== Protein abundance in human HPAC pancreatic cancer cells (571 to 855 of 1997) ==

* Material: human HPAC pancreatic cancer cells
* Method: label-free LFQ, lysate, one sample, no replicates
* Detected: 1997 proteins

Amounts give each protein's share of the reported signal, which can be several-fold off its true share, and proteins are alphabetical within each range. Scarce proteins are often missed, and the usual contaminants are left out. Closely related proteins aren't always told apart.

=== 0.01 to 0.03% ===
ABCE1; ACADVL; ACAT2; ACTR1A; ADIRF; ADK; ADSS2; AIMP1; ALDH3A1; ALDH3A2; ALDH9A1; ALPG; ALYREF; AP2A1; APEX1; ARCN1; ARF5; ARHGAP1; ARHGAP18; ARPC1A; ARPC3; ARPC5; ATAD3A/ATAD3C; ATP2A2/ATP2A1/ATP2A3; ATP5F1C; ATP5PD; B2M; BCAP31; BID; BLVRB.
BOLA2; BPNT1; BTF3; BUB3; C1QBP; CACYBP; CAD/CPS1; CALU; CAPG; CAPRIN1; CAPZA2; CCDC6; CDC37; CDC42; CDH1; CDK1/CDK13/CDK12/…; CHMP4B/CHMP4BP1; CNPY2; COPB1; COX5A; CPSF6; CSTB; CTPS1; CTSB; DCTN2; DDAH1; DDB1; DDOST; DDX46; DECR1.
DEK; DHX15; DIAPH1; DNAJB1; DPYSL3; DSG2; DSP; DYNC1I2; DYNLL1; ECI1; EHD1; EHD4; EIF1; EIF3D; EIF3F; EIF3I; EIF3J; EIF4B; EIF4E/EIF4E1B; EIF5; ELAVL1/ELAVL2; ELOB; ELOC; EPB41L1; EPCAM; EPHX1; EPPK1; EPS8L2; ERMP1; ESD.
ESYT2; ETF1; EVPL/EVPLL; EWSR1; F3; FAM3C; FARSB; FBL; FDPS; FEN1; FH; FKBP3; FLII; G3BP1; GDI1; GLOD4; GLRX3; GLS; GLUL; GNAI2/GNAO1/GNAT1/…; GNB1/GNB3; GOLM1; GPD2; GPRC5A; GRHPR; GSN/DNAI7; GSPT1/GSPT2; GSS; GSTK1; GTF2I.
H1-5; H2AC21; HARS1; HDLBP; HK1; HMGA1; HMGB2; HNRNPUL1; HPRT1; HSD17B10; HUWE1; IARS2; IDH3A; IGF2BP3; IMUP; INPP4B; IPO7; ITGA6; KHDRBS1/KHDRBS2/KHDRBS3; LAMC2; LCN2; LIMA1; LONP1; LRBA; LRRFIP1; LUC7L2/FMC1; LXN; MACROH2A1; MAP4; MARCKS.
MARS1; MAT2A/MAT1A; MCM2; MCM3; MCM6; MCM7; MISP; MYO1B/MYO1A; MYO1C; MYO6; NANS; NAP1L4; NARS1; NIT2; NNT; NOP58; NPC2; NSFL1C; NT5E; NUDC; NUDT21; NUTF2; OAS1; OCIAD2; OTUB1; OXCT1/OXCT2; PABPC4/PABPC4L; PABPN1/BCL2L2/PABPN1L; PACSIN2; PADI1.
PAK2; PARP1; PDCD6; PDHB; PDLIM7; PFN2; PHPT1; PICALM/SNAP91; PLS1; PLS3; PNP; PPA2; PPM1G; PPP1R12A/PPP1R12B; PPP3CA/PPP3CB/PPP3CC; PRPF19; PSMA2; PSMB3; PSMB4; PSMB6; PSMB7; PSMC1; PSMD14; PSMD3; PSMD4; PSMD5; PSMD6; PSPC1; PUF60; RAB10.
RAB14; RAB2A/RAB2B; RANGAP1; RBM3; RBM39/RBM23; RCC1; RPL24; RPL29; RPL35; RPL36; RPL36A; RPL37A/RPL37AP8; RPN2; RPS24; RPS27; RPS29; RTCB; RTRAF; SAE1; SAFB; SAR1A; SARG; SARNP; SARS1; SCEL; SCP2; SCRN1; SDHB; SERPINB6; SF1.
SF3A1; SF3A3; SF3B2; SFXN1; SKP1; SLC12A2; SLC1A5; SLC25A24; SMC3; SNRPA1; SNRPD1; SNRPD3; SNRPE; SNRPF; SRP14; SRP9; SRRT; STK24; STRAP; SUGT1; TBCA; TCEA1/TCEA2; TFG; THRAP3; TMOD3/TMOD2; TMPO; TOMM22; TPP2; TRAP1; TRIM25.
TTN; TXNDC5; U2AF2; UBA2; UBA6; UBE2D3/UBE2D2; UBE2K; UGGT1; UGT1A10/UGT1A6/UGT1A8/…; UQCRC2; USO1/DENND4C; USP14; VARS1; ZNF185; ZYX.